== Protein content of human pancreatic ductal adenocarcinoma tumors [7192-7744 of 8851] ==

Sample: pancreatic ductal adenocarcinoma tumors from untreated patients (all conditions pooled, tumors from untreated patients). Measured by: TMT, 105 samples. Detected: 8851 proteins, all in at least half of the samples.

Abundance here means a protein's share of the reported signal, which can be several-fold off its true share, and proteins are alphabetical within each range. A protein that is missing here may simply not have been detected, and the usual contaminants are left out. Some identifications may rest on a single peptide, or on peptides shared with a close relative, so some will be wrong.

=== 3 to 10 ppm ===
A2ML1, Alpha-2-macroglobulin-like protein 1
AADAC, Arylacetamide deacetylase
ABCA8, ABC-type organic anion transporter ABCA8
ABCG1, ATP-binding cassette sub-family G member 1
ACAD11, Acyl-CoA dehydrogenase family member 11
ACP3, Prostatic acid phosphatase
ACVR1, Activin receptor type-1
ADAM15, Disintegrin and metalloproteinase domain-containing protein 15
ADAM19, Disintegrin and metalloproteinase domain-containing protein 19
ADAM28, Disintegrin and metalloproteinase domain-containing protein 28
ADAMTS4, A disintegrin and metalloproteinase with thrombospondin motifs 4
ADAMTS7, A disintegrin and metalloproteinase with thrombospondin motifs 7
ADAMTSL3, ADAMTS-like protein 3
AGTPBP1, Cytosolic carboxypeptidase 1
AGTRAP, Type-1 angiotensin II receptor-associated protein
AKNA, Microtubule organization protein AKNA
ALAS1, 5-aminolevulinate synthase, non-specific, mitochondrial
ALG12, Dol-P-Man:Man(7)GlcNAc(2)-PP-Dol alpha-1,6-mannosyltransferase
ALKBH4, Alpha-ketoglutarate-dependent dioxygenase alkB homolog 4
ALMS1, Centrosome-associated protein ALMS1
ALOX15B, Polyunsaturated fatty acid lipoxygenase ALOX15B
AMACR, Alpha-methylacyl-CoA racemase
ANAPC10, Anaphase-promoting complex subunit 10
ANAPC16, Anaphase-promoting complex subunit 16
ANGEL2, Protein angel homolog 2
ANKRD10, Ankyrin repeat domain-containing protein 10
ANKS6, Ankyrin repeat and SAM domain-containing protein 6
AP4S1, AP-4 complex subunit sigma-1
AP5B1, AP-5 complex subunit beta-1
AP5M1, AP-5 complex subunit mu-1
APBA3, Amyloid-beta A4 precursor protein-binding family A member 3
APBB1, Amyloid beta precursor protein binding family B member 1
ARF1, ADP-ribosylation factor 1
ARHGAP29, Rho GTPase-activating protein 29
ARHGAP44, Rho GTPase-activating protein 44
ARHGAP6, Rho GTPase-activating protein 6
ARID3A, AT-rich interactive domain-containing protein 3A
ARK2N, Protein ARK2N
ARL4C, ADP-ribosylation factor-like protein 4C
ARL5B, ADP-ribosylation factor-like protein 5B
ATAD2, ATPase family AAA domain-containing protein 2
ATG2A, Autophagy-related protein 2 homolog A
ATG4A, Cysteine protease ATG4A
ATG9A, Autophagy-related protein 9A
ATP11C, Phospholipid-transporting ATPase IG
ATPAF2, ATP synthase mitochondrial F1 complex assembly factor 2
ATR, Serine/threonine-protein kinase ATR
ATRAID, All-trans retinoic acid-induced differentiation factor
AZI2, 5-azacytidine-induced protein 2
BCAR3, Breast cancer anti-estrogen resistance protein 3
BCL2L14, Apoptosis facilitator Bcl-2-like protein 14
BICDL2, BICD family-like cargo adapter 2
BRF1, Transcription factor IIIB 90 kDa subunit
BTN3A3, Butyrophilin subfamily 3 member A3
C15orf40, UPF0235 protein C15orf40
C19orf12, Protein C19orf12
C1D, Nuclear nucleic acid-binding protein C1D
C1orf52, UPF0690 protein C1orf52
C1QTNF6, Complement C1q tumor necrosis factor-related protein 6
C2orf69, Mitochondrial protein C2orf69
CALB1, Calbindin
CALHM5, Calcium homeostasis modulator protein 5
CAMKMT, Calmodulin-lysine N-methyltransferase
CAND2, Cullin-associated NEDD8-dissociated protein 2
CAPN6, Calpain-6
CARNMT1, Carnosine N-methyltransferase
CASP2, Caspase-2
CASTOR2, Cytosolic arginine sensor for mTORC1 subunit 2
CBX6, Chromobox protein homolog 6
CCDC149, Coiled-coil domain-containing protein 149
CCDC92, Coiled-coil domain-containing protein 92
CCNY, Cyclin-Y
CD163L1, Scavenger receptor cysteine-rich type 1 protein M160
CD3E, T-cell surface glycoprotein CD3 epsilon chain
CD5, T-cell surface glycoprotein CD5
CD6, T-cell differentiation antigen CD6
CD8A, T-cell surface glycoprotein CD8 alpha chain
CDC42SE2, CDC42 small effector protein 2
CDK11A, Cyclin-dependent kinase 11A
CEACAM8, Cell adhesion molecule CEACAM8
CEP128, Centrosomal protein of 128 kDa
CEP164, Centrosomal protein of 164 kDa
CEP76, Centrosomal protein of 76 kDa
CHAF1A, Chromatin assembly factor 1 subunit A
CHCHD1, Small ribosomal subunit protein mS37
CHPF2, Chondroitin sulfate glucuronyltransferase
CHRD, Chordin
CIT, Citron Rho-interacting kinase
CMTM4, CKLF-like MARVEL transmembrane domain-containing protein 4
CNIH4, Protein cornichon homolog 4
CNOT8, CCR4-NOT transcription complex subunit 8
COL5A3, Collagen alpha-3(V) chain
COMMD3, COMM domain-containing protein 3
COPRS, Coordinator of PRMT5 and differentiation stimulator
CPM, Carboxypeptidase M
CRPPA, D-ribitol-5-phosphate cytidylyltransferase
CRYM, Ketimine reductase mu-crystallin
CST1, Cystatin-SN
CTNNAL1, Alpha-catulin
CXCL5, C-X-C motif chemokine 5
CYP4F11, Cytochrome P450 4F11
DCBLD1, Discoidin, CUB and LCCL domain-containing protein 1
DCBLD2, Discoidin, CUB and LCCL domain-containing protein 2
DCDC2, Doublecortin domain-containing protein 2
DCUN1D3, DCN1-like protein 3
DDX28, Probable ATP-dependent RNA helicase DDX28
DDX49, Probable ATP-dependent RNA helicase DDX49
DEFA4, Defensin alpha 4
DENND1C, DENN domain-containing protein 1C
DENND6A, Protein DENND6A
DFFB, DNA fragmentation factor subunit beta
DGAT1, Diacylglycerol O-acyltransferase 1
DKK3, Dickkopf-related protein 3
DNAJC12, DnaJ homolog subfamily C member 12
DNAJC16, DnaJ homolog subfamily C member 16
DNAL4, Dynein axonemal light chain 4
DPH6, Diphthine--ammonia ligase
DUS2, tRNA-dihydrouridine(20) synthase [NAD(P)+]-like
DUSP19, Dual specificity protein phosphatase 19
E2F4, Transcription factor E2F4
EEIG1, Early estrogen-induced gene 1 protein
EIF1B, Eukaryotic translation initiation factor 1b
ELL, RNA polymerase II elongation factor ELL
ENO3, Beta-enolase
ERBB3, Receptor tyrosine-protein kinase erbB-3
ETFRF1, Electron transfer flavoprotein regulatory factor 1
ETS1, Protein C-ets-1
EVI5L, EVI5-like protein
EXOG, Nuclease EXOG, mitochondrial
EYA3, Protein phosphatase EYA3
FABP6, Gastrotropin
FAM151B, Protein FAM151B
FAM174A, Membrane protein FAM174A
FAM174B, Membrane protein FAM174B
FAM210A, Protein FAM210A
FAM210B, Protein FAM210B, mitochondrial
FAM3A, Protein FAM3A
FAM76A, Protein FAM76A
FAM83G, Protein FAM83G
FANCI, Fanconi anemia group I protein
FBXL20, F-box/LRR-repeat protein 20
FCF1, rRNA-processing protein FCF1 homolog
FCGR1A, High affinity immunoglobulin gamma Fc receptor I
FCGR3A, Low affinity immunoglobulin gamma Fc region receptor III-A
FDX2, Ferredoxin-2, mitochondrial
FEZ2, Fasciculation and elongation protein zeta-2
FHIP1A, FHF complex subunit HOOK-interacting protein 1A
FLCN, Folliculin
FOXJ2, Forkhead box protein J2
FOXJ3, Forkhead box protein J3
FOXO3, Forkhead box protein O3
FREM2, FRAS1-related extracellular matrix protein 2
FST, Follistatin
FZD6, Frizzled-6
G6PC3, Glucose-6-phosphatase 3
GANC, Neutral alpha-glucosidase C
GCHFR, GTP cyclohydrolase 1 feedback regulatory protein
GCNT1, Beta-1,3-galactosyl-O-glycosyl-glycoprotein beta-1,6-N-acetylglucosaminyltransferase
GDF15, Growth/differentiation factor 15
GDPD3, Lysophospholipase D GDPD3
GDPGP1, GDP-D-glucose phosphorylase 1
GEM, GTP-binding protein GEM
GEMIN8, Gem-associated protein 8
GFRA1, GDNF family receptor alpha-1
GGT7, Glutathione hydrolase 7
GK, Glycerol kinase
GNA12, Guanine nucleotide-binding protein subunit alpha-12
GNG11, Guanine nucleotide-binding protein G(I)/G(S)/G(O) subunit gamma-11
GPR39, G-protein coupled receptor 39
GPSM1, G-protein-signaling modulator 1
GPT, Alanine aminotransferase 1
GSE1, Genetic suppressor element 1
GSTCD, Glutathione S-transferase C-terminal domain-containing protein
GTF2H3, General transcription factor IIH subunit 3
GTF3C6, General transcription factor 3C polypeptide 6
GTPBP8, GTP-binding protein 8
HAUS3, HAUS augmin-like complex subunit 3
HAUS8, HAUS augmin-like complex subunit 8
HBP1, HMG box-containing protein 1
HELLS, Lymphoid-specific helicase
HEMK2, Methyltransferase HEMK2
HERC5, E3 ISG15--protein ligase HERC5
HERPUD1, Homocysteine-responsive endoplasmic reticulum-resident ubiquitin-like domain member 1 protein
HLA-DQA1, HLA class II histocompatibility antigen, DQ alpha 1 chain
HMGXB4, HMG domain-containing protein 4
HOGA1, 4-hydroxy-2-oxoglutarate aldolase, mitochondrial
HS2ST1, Heparan sulfate 2-O-sulfotransferase 1
HSF2BP, Heat shock factor 2-binding protein
HUS1, Checkpoint protein HUS1
IDNK, Probable gluconokinase
IDO1, Indoleamine 2,3-dioxygenase 1
IFRD2, Interferon-related developmental regulator 2
IFT172, Intraflagellar transport protein 172 homolog
IFT22, Intraflagellar transport protein 22 homolog
IFT52, Intraflagellar transport protein 52 homolog
IGHV1-18, Immunoglobulin heavy variable 1-18
IGHV1-2, Immunoglobulin heavy variable 1-2
IGHV1-3, Immunoglobulin heavy variable 1-3
IGHV1-46, Immunoglobulin heavy variable 1-46
IGHV4-34, Immunoglobulin heavy variable 4-34
IGKV6-21, Immunoglobulin kappa variable 6-21
IGLV1-40, Immunoglobulin lambda variable 1-40
IGLV1-44, Immunoglobulin lambda variable 1-44
IGLV6-57, Immunoglobulin lambda variable 6-57
IGLV7-43, Immunoglobulin lambda variable 7-43
IKBKE, Inhibitor of nuclear factor kappa-B kinase subunit epsilon
IL18BP, Interleukin-18-binding protein
IL6ST, Interleukin-6 receptor subunit beta
ILRUN, Protein ILRUN
ING3, Inhibitor of growth protein 3
INO80E, INO80 complex subunit E
IP6K1, Inositol hexakisphosphate kinase 1
IRF4, Interferon regulatory factor 4
ITGA9, Integrin alpha-9
JAM3, Junctional adhesion molecule C
JMY, Junction-mediating and -regulatory protein
KANSL3, KAT8 regulatory NSL complex subunit 3
KBTBD2, Kelch repeat and BTB domain-containing protein 2
KBTBD4, Kelch repeat and BTB domain-containing protein 4
KCTD18, BTB/POZ domain-containing protein KCTD18
KDM4B, Lysine-specific demethylase 4B
KDM6A, Lysine-specific demethylase 6A
KIAA0586, Protein TALPID3
KL, Klotho
KLHDC2, Kelch domain-containing protein 2
KLHL42, Kelch-like protein 42
KLK11, Kallikrein-11
KNOP1, Lysine-rich nucleolar protein 1
L3MBTL3, Lethal(3)malignant brain tumor-like protein 3
LCAT, Phosphatidylcholine-sterol acyltransferase
LCK, Tyrosine-protein kinase Lck
LGSN, Lengsin
LIME1, Lck-interacting transmembrane adapter 1
LIN7A, Protein lin-7 homolog A
LIPG, Endothelial lipase
LLPH, Protein LLP homolog
LMBRD1, Lysosomal cobalamin transport escort protein LMBD1
LRRC8C, Volume-regulated anion channel subunit LRRC8C
LTBR, Tumor necrosis factor receptor superfamily member 3
LURAP1L, Leucine rich adaptor protein 1-like
LY6E, Lymphocyte antigen 6E
LYRM1, LYR motif-containing protein 1
LYRM7, Complex III assembly factor LYRM7
LZTS2, Leucine zipper putative tumor suppressor 2
MAF1, Repressor of RNA polymerase III transcription MAF1 homolog
MAFG, Transcription factor MafG
MAP2K5, Dual specificity mitogen-activated protein kinase kinase 5
MAP3K6, Mitogen-activated protein kinase kinase kinase 6
MAP4K2, Mitogen-activated protein kinase kinase kinase kinase 2
MAPDA, N6-Methyl-AMP deaminase
MARCHF5, E3 ubiquitin-protein ligase MARCHF5
MASP2, Mannan-binding lectin serine protease 2
MAST2, Microtubule-associated serine/threonine-protein kinase 2
MAU2, MAU2 chromatid cohesion factor homolog
MCRS1, Microspherule protein 1
MED13L, Mediator of RNA polymerase II transcription subunit 13-like
MED27, Mediator of RNA polymerase II transcription subunit 27
MED30, Mediator of RNA polymerase II transcription subunit 30
METTL1, tRNA (guanine-N(7)-)-methyltransferase
METTL9, Protein-L-histidine N-pros-methyltransferase
MFSD11, UNC93-like protein MFSD11
MINDY2, Ubiquitin carboxyl-terminal hydrolase MINDY-2
MIS12, Protein MIS12 homolog
MKLN1, Muskelin
MLLT6, Protein AF-17
MLX, Max-like protein X
MMP19, Matrix metalloproteinase-19
MMP28, Matrix metalloproteinase-28
MOCS1, Molybdenum cofactor biosynthesis protein 1
MRAS, Ras-related protein M-Ras
MRNIP, MRN complex-interacting protein
MRPL51, Large ribosomal subunit protein mL51
MRPS18C, Small ribosomal subunit protein bS18m
MRPS21, Small ribosomal subunit protein bS21m
MSMO1, Methylsterol monooxygenase 1
MT-ND1, NADH-ubiquinone oxidoreductase chain 1
MT1M, Metallothionein-1M
MTCL1, Microtubule cross-linking factor 1
MTCL2, Microtubule cross-linking factor 2
MTFMT, Methionyl-tRNA formyltransferase, mitochondrial
MTMR11, Myotubularin-related protein 11
MTO1, 5-taurinomethyluridine-[tRNA] synthase subunit MTO1, mitochondrial
MTURN, Maturin
MUC3A, Mucin-3A
MYLK2, Myosin light chain kinase 2, skeletal/cardiac muscle
MYO15B, Unconventional myosin-XVB
MYO19, Unconventional myosin-XIX
MZT1, Mitotic-spindle organizing protein 1
N4BP2, NEDD4-binding protein 2
NAA20, N-alpha-acetyltransferase 20
NAA40, N-alpha-acetyltransferase 40
NAB1, NGFI-A-binding protein 1
NAPEPLD, N-acyl-phosphatidylethanolamine-hydrolyzing phospholipase D
NARF, Nuclear prelamin A recognition factor
NCAPG2, Condensin-2 complex subunit G2
NCOA1, Nuclear receptor coactivator 1
NCS1, Neuronal calcium sensor 1
NDST1, Bifunctional heparan sulfate N-deacetylase/N-sulfotransferase 1
NECTIN4, Nectin-4
NEK4, Serine/threonine-protein kinase Nek4
NFATC1, Nuclear factor of activated T-cells, cytoplasmic 1
NGRN, Neugrin
NHS, Actin remodeling regulator NHS
NOL4L, Nucleolar protein 4-like
NPDC1, Neural proliferation differentiation and control protein 1
NRBP2, Nuclear receptor-binding protein 2
NRDE2, Nuclear exosome regulator NRDE2
NRM, Nurim
NSMCE4A, Non-structural maintenance of chromosomes element 4 homolog A
NSUN6, tRNA (cytosine(72)-C(5))-methyltransferase NSUN6
OGDHL, 2-oxoglutarate dehydrogenase-like, mitochondrial
OGFOD1, Prolyl 3-hydroxylase OGFOD1
OSBPL5, Oxysterol-binding protein-related protein 5
OSGEPL1, tRNA N6-adenosine threonylcarbamoyltransferase, mitochondrial
OXNAD1, Oxidoreductase NAD-binding domain-containing protein 1
P3H2, Prolyl 3-hydroxylase 2
PAK3, Serine/threonine-protein kinase PAK 3
PCSK9, Proprotein convertase subtilisin/kexin type 9
PDCL, Phosducin-like protein
PDSS2, All trans-polyprenyl-diphosphate synthase PDSS2
PDZK1IP1, PDZK1-interacting protein 1
PET100, Protein PET100 homolog, mitochondrial
PEX7, Peroxisomal targeting signal 2 receptor
PFKFB4, 6-phosphofructo-2-kinase/fructose-2,6-bisphosphatase 4
PGAP1, GPI inositol-deacylase
PHF10, PHD finger protein 10
PHF21A, PHD finger protein 21A
PHKA1, Phosphorylase b kinase regulatory subunit alpha, skeletal muscle isoform
PI3, Elafin
PI4K2A, Phosphatidylinositol 4-kinase type 2-alpha
PIAS1, E3 SUMO-protein ligase PIAS1
PIGBOS1, Protein PIGBOS1
PIGG, GPI ethanolamine phosphate transferase 2, catalytic subunit
PIGU, GPI-anchor transamidase component PIGU
PIP4P2, Type 2 phosphatidylinositol 4,5-bisphosphate 4-phosphatase
PJA2, E3 ubiquitin-protein ligase Praja-2
PKLR, Pyruvate kinase PKLR
PLA2G7, Platelet-activating factor acetylhydrolase
PLAAT3, Phospholipase A and acyltransferase 3
PLEKHM1, Pleckstrin homology domain-containing family M member 1
POLA1, DNA polymerase alpha catalytic subunit
POLE4, DNA polymerase epsilon subunit 4
POLG, DNA polymerase subunit gamma-1
PON3, Serum paraoxonase/lactonase 3
PPM1B, Protein phosphatase 1B
PPM1L, Protein phosphatase 1L
PPP1R14C, Protein phosphatase 1 regulatory subunit 14C
PPP1R16A, Protein phosphatase 1 regulatory subunit 16A
PPP2R5B, Serine/threonine-protein phosphatase 2A 56 kDa regulatory subunit beta isoform
PPP4R3B, Serine/threonine-protein phosphatase 4 regulatory subunit 3B
PRDM2, PR domain zinc finger protein 2
PRIM2, DNA primase large subunit
PRKAG2, 5'-AMP-activated protein kinase subunit gamma-2
PRKCZ, Protein kinase C zeta type
PRKD1, Serine/threonine-protein kinase D1
PRMT9, Protein arginine N-methyltransferase 9
PRPF18, Pre-mRNA-splicing factor 18
PRRX1, Paired mesoderm homeobox protein 1
PSD4, PH and SEC7 domain-containing protein 4
PSMG4, Proteasome assembly chaperone 4
PTPN14, Tyrosine-protein phosphatase non-receptor type 14
PTRH1, Peptidyl-tRNA hydrolase
PUS7L, Pseudouridylate synthase PUS7L
PWWP2B, PWWP domain-containing protein 2B
R3HCC1, R3H and coiled-coil domain-containing protein 1
R3HDM1, R3H domain-containing protein 1
RAB11FIP2, Rab11 family-interacting protein 2
RAB3IP, Rab-3A-interacting protein
RAB44, Ras-related protein Rab-44
RAB6B, Ras-related protein Rab-6B
RABL2B, Rab-like protein 2B
RAD1, Cell cycle checkpoint protein RAD1
RALGPS2, Ras-specific guanine nucleotide-releasing factor RalGPS2
RASSF6, Ras association domain-containing protein 6
RASSF8, Ras association domain-containing protein 8
RAVER2, Ribonucleoprotein PTB-binding 2
RBMS3, RNA-binding motif, single-stranded-interacting protein 3
RBP5, Retinol-binding protein 5
RC3H1, Roquin-1
RCCD1, RCC1 domain-containing protein 1
REEP4, Receptor expression-enhancing protein 4
RELL1, RELT-like protein 1
REPIN1, DNA-binding protein REPIN1
RETREG2, Reticulophagy regulator 2
RFLNA, Refilin-A
RGP1, RAB6A-GEF complex partner protein 2
RHBDD3, Rhomboid domain-containing protein 3
RINL, Ras and Rab interactor-like protein
RIOK2, Serine/threonine-protein kinase RIO2
RNF13, E3 ubiquitin-protein ligase RNF13
RNF149, E3 ubiquitin-protein ligase RNF149
RNF169, E3 ubiquitin-protein ligase RNF169
RNF5, E3 ubiquitin-protein ligase RNF5
ROBO1, Roundabout homolog 1
ROR1, Inactive tyrosine-protein kinase transmembrane receptor ROR1
RPAIN, RPA-interacting protein
RPAP1, RNA polymerase II-associated protein 1
RPH3AL, Rab effector Noc2
RPP25L, Ribonuclease P protein subunit p25-like protein
RPS6KC1, Ribosomal protein S6 kinase delta-1
RRP36, Ribosomal RNA processing protein 36 homolog
RRP7A, Ribosomal RNA-processing protein 7 homolog A
RUNX3, Runt-related transcription factor 3
RXRA, Retinoic acid receptor RXR-alpha
S100A3, Protein S100-A3
SCAI, Protein SCAI
SCARB1, Scavenger receptor class B member 1
SCLT1, Sodium channel and clathrin linker 1
SCOC, Short coiled-coil protein
SDHAF3, Succinate dehydrogenase assembly factor 3, mitochondrial
SDS, L-serine dehydratase/L-threonine deaminase
SEC14L1, SEC14-like protein 1
SENP6, Sentrin-specific protease 6
SENP8, Sentrin-specific protease 8
SERPINB7, Serpin B7
SFT2D2, Vesicle transport protein SFT2B
SGF29, SAGA-associated factor 29
SH2D3A, SH2 domain-containing protein 3A
SH3BP5, SH3 domain-binding protein 5
SH3TC1, SH3 domain and tetratricopeptide repeat-containing protein 1
SHKBP1, SH3KBP1-binding protein 1
SIPA1L2, Signal-induced proliferation-associated 1-like protein 2
SIRT6, NAD-dependent protein deacylase sirtuin-6
SKAP1, Src kinase-associated phosphoprotein 1
SLC15A1, Solute carrier family 15 member 1
SLC25A10, Mitochondrial dicarboxylate carrier
SLC25A19, Mitochondrial thiamine pyrophosphate carrier
SLC2A13, Proton myo-inositol cotransporter
SLC2A5, Solute carrier family 2, facilitated glucose transporter member 5
SLC35A1, CMP-sialic acid transporter
SLC35A2, UDP-galactose translocator
SLC39A6, Zinc transporter ZIP6
SLC43A2, Large neutral amino acids transporter small subunit 4
SLC4A7, Sodium bicarbonate cotransporter 3
SLC5A1, Sodium/glucose cotransporter 1
SLC9A6, Sodium/hydrogen exchanger 6
SLIT1, Slit homolog 1 protein
SLX9, Ribosome biogenesis protein SLX9 homolog
SMARCD3, SWI/SNF-related matrix-associated actin-dependent regulator of chromatin subfamily D member 3
SMYD3, Histone-lysine N-methyltransferase SMYD3
SNTA1, Alpha-1-syntrophin
SNX21, Sorting nexin-21
SORCS2, VPS10 domain-containing receptor SorCS2
SPI1, Transcription factor PU.1
SPINK4, Serine protease inhibitor Kazal-type 4
SPNS1, Protein spinster homolog 1
SPP2, Secreted phosphoprotein 24
SQLE, Squalene monooxygenase
SRGN, Serglycin
SSH2, Protein phosphatase Slingshot homolog 2
SSNA1, Microtubule nucleation factor SSNA1
ST3GAL1, CMP-N-acetylneuraminate-beta-galactosamide-alpha-2,3-sialyltransferase 1
ST3GAL6, Type 2 lactosamine alpha-2,3-sialyltransferase
STC1, Stanniocalcin-1
STRADA, STE20-related kinase adapter protein alpha
STX11, Syntaxin-11
STX2, Syntaxin-2
SULT1E1, Sulfotransferase 1E1
SVBP, Small vasohibin-binding protein
SVIP, Small VCP/p97-interacting protein
SYNGR1, Synaptogyrin-1
SYNJ2BP, Synaptojanin-2-binding protein
TAF1, Transcription initiation factor TFIID subunit 1
TAF5L, TAF5-like RNA polymerase II p300/CBP-associated factor-associated factor 65 kDa subunit 5L
TANGO6, Transport and Golgi organization protein 6 homolog
TARBP2, RISC-loading complex subunit TARBP2
TARDBP, TAR DNA-binding protein 43
TASP1, Threonine aspartase 1
TCEAL5, Transcription elongation factor A protein-like 5
TCF12, Transcription factor 12
TEAD1, Transcriptional enhancer factor TEF-1
TENM4, Teneurin-4
TENT4B, Terminal nucleotidyltransferase 4B
THBD, Thrombomodulin
TIMM29, Mitochondrial import inner membrane translocase subunit Tim29
TLK1, Serine/threonine-protein kinase tousled-like 1
TM4SF1, Transmembrane 4 L6 family member 1
TMCC3, Transmembrane and coiled-coil domain protein 3
TMEM177, Transmembrane protein 177
TMEM201, Transmembrane protein 201
TMEM258, Dolichyl-diphosphooligosaccharide--protein glycosyltransferase subunit TMEM258
TMEM30B, Cell cycle control protein 50B
TMEM65, Transmembrane protein 65
TMEM70, Transmembrane protein 70, mitochondrial
TMUB1, Transmembrane and ubiquitin-like domain-containing protein 1
TNFRSF12A, Tumor necrosis factor receptor superfamily member 12A
TNFRSF6B, Tumor necrosis factor receptor superfamily member 6B
TNFSF10, Tumor necrosis factor ligand superfamily member 10
TNRC6C, Trinucleotide repeat-containing gene 6C protein
TOMM6, Mitochondrial import receptor subunit TOM6 homolog
TPCN1, Two pore channel protein 1
TRAF1, TNF receptor-associated factor 1
TRAF3IP1, TRAF3-interacting protein 1
TRAPPC14, Trafficking protein particle complex subunit 14
TRAPPC6A, Trafficking protein particle complex subunit 6A
TRIM27, Zinc finger protein RFP
TRIP13, Pachytene checkpoint protein 2 homolog
TRMT10A, tRNA methyltransferase 10 homolog A
TRPV2, Transient receptor potential cation channel subfamily V member 2
TSR3, 18S rRNA aminocarboxypropyltransferase
TTI1, TELO2-interacting protein 1 homolog
TUBGCP5, Gamma-tubulin complex component 5
TYW1, S-adenosyl-L-methionine-dependent tRNA 4-demethylwyosine synthase TYW1
TYW5, tRNA wybutosine-synthesizing protein 5
UBD, Ubiquitin D
UBE2A, Ubiquitin-conjugating enzyme E2 A
UBE3B, Ubiquitin-protein ligase E3B
UBN2, Ubinuclein-2
UBXN2B, UBX domain-containing protein 2B
UCK1, Uridine-cytidine kinase 1
UCN3, Urocortin-3
ULK3, Serine/threonine-protein kinase ULK3
UMAD1, UBAP1-MVB12-associated (UMA)-domain containing protein 1
UNC5B, Netrin receptor UNC5B
UNCX, Homeobox protein unc-4 homolog
UNKL, Putative E3 ubiquitin-protein ligase UNKL
UPRT, Uracil phosphoribosyltransferase homolog
URGCP, Up-regulator of cell proliferation
USP28, Ubiquitin carboxyl-terminal hydrolase 28
USP30, Ubiquitin carboxyl-terminal hydrolase 30
VASH1, Tubulinyl-Tyr carboxypeptidase 1
VEZT, Vezatin
VPS13B, Intermembrane lipid transfer protein VPS13B
VSIG1, V-set and immunoglobulin domain-containing protein 1
VWA5B2, von Willebrand factor A domain-containing protein 5B2
WDFY2, WD repeat and FYVE domain-containing protein 2
WDR83, WD repeat domain-containing protein 83
WHAMM, WASP homolog-associated protein with actin, membranes and microtubules
WIPF3, WAS/WASL-interacting protein family member 3
WRAP53, Telomerase Cajal body protein 1
WRN, Bifunctional 3'-5' exonuclease/ATP-dependent helicase WRN
YEATS2, YEATS domain-containing protein 2
YIPF1, Protein YIPF1
YIPF6, Protein YIPF6
YOD1, Ubiquitin thioesterase OTU1
YRDC, Threonylcarbamoyl-AMP synthase
ZBTB33, Transcriptional regulator Kaiso
ZC3H12A, Endoribonuclease ZC3H12A
ZCRB1, Zinc finger CCHC-type and RNA-binding motif-containing protein 1
ZEB1, Zinc finger E-box-binding homeobox 1
ZFAND3, AN1-type zinc finger protein 3
ZFC3H1, Zinc finger C3H1 domain-containing protein
ZFP64, Zinc finger protein 64
ZG16, Zymogen granule membrane protein 16
ZHX3, Zinc fingers and homeoboxes protein 3
ZNF106, Zinc finger protein 106
ZNF217, Zinc finger protein 217
ZNF384, Zinc finger protein 384
ZNF532, Zinc finger protein 532
ZNF609, Zinc finger protein 609
ZNF652, Zinc finger protein 652
ZNF800, Zinc finger protein 800
ZNHIT2, Zinc finger HIT domain-containing protein 2